Polar metabolites in hearts of aged male mice (positive-ion targeted assay)

Whole hearts were taken from 24-month-old male C57BL/6J mice that had received only a PBS injection as a sham control. Aqueous metabolites were extracted with methanol and measured by targeted HILIC LC-MS/MS in positive ion mode, which favours amines, amino acids, nucleosides, acylcarnitines and related compounds.

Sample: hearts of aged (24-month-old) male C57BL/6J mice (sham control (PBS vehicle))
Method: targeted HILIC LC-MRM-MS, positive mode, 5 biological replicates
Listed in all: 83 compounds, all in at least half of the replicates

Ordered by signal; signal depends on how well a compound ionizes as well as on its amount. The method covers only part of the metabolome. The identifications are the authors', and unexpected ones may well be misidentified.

| Rank | Compound |
| --- | --- |
| 1 | Creatine |
| 2 | Glutamine |
| 3 | Betaine |
| 4 | CAR 2:0 |
| 5 | Glutamic acid |
| 6 | Taurine |
| 7 | Inosine |
| 8 | Carnitine |
| 9 | Choline |
| 10 | Nicotinamide |
| 11 | GMP |
| 12 | Adenosine |
| 13 | Glycerophosphocholine |
| 14 | Arginine |
| 15 | Alanine |
| 16 | Histidine |
| 17 | Lysine |
| 18 | Succinylcarnitine |
| 19 | FAD |
| 20 | Aspartic acid |
| 21 | Phenylalanine |
| 22 | Leucine or Norleucine |
| 23 | Hydroxyproline |
| 24 | Serine |
| 25 | Threonine |
| 26 | Acetylcholine |
| 27 | Proline |
| 28 | Cytidine |
| 29 | N6,N6,N6-Trimethyllysine |
| 30 | UMP |
| 31 | Carnosine |
| 32 | Tyrosine |
| 33 | S-Adenosylmethionine |
| 34 | Guanosine |
| 35 | Creatinine |
| 36 | Asparagine |
| 37 | Uridine |
| 38 | Tryptophan |
| 39 | Phosphorylcholine |
| 40 | Valine |
| 41 | S-Adenosylhomocysteine |
| 42 | Isoleucine or Alloisoleucine |
| 43 | Hypotaurine |
| 44 | Thiamine |
| 45 | Histamine |
| 46 | Ornithine |
| 47 | Methionine |
| 48 | Anserine |
| 49 | NAD+ |
| 50 | Pyroglutamic acid |
| 51 | Dimethylarginine |
| 52 | 1-Methylhistidine or 3-Methylhistidine |
| 53 | 1-Methylnicotinamide |
| 54 | Glutarylcarnitine |
| 55 | 5'-Methylthioadenosine |
| 56 | Trigonelline |
| 57 | Argininosuccinic acid |
| 58 | S-Methylcysteine |
| 59 | Isovalerylcarnitine |
| 60 | 2-Aminoisobutyric acid |
| 61 | Riboflavin |
| 62 | Deoxycarnitine |
| 63 | Glycine |
| 64 | Pipecolic acid |
| 65 | Homoarginine |
| 66 | Deoxycytidine |
| 67 | Phosphocreatine |
| 68 | CDP |
| 69 | Dimethylglycine |
| 70 | 1-Methyladenosine |
| 71 | Retinol |
| 72 | Methionine sulfoxide |
| 73 | Homocitrulline |
| 74 | Ethanolamine |
| 75 | beta-Alanine |
| 76 | 1-Methylhistamine |
| 77 | N6-Acetyllysine |
| 78 | cAMP |
| 79 | Guanine |
| 80 | Tryptamine |
| 81 | 7-Methylguanine |
| 82 | Vitamin D3 |
| 83 | N2,N2-Dimethylguanosine |

Creatine, glutamine, betaine, acetylcarnitine, glutamate and taurine lead the list, in keeping with heart muscle's reliance on the creatine shuttle and on carnitine-mediated fatty acid oxidation. Purine nucleosides such as inosine and adenosine partly reflect ATP breakdown after the heart is removed, so their levels depend on how quickly tissue is frozen.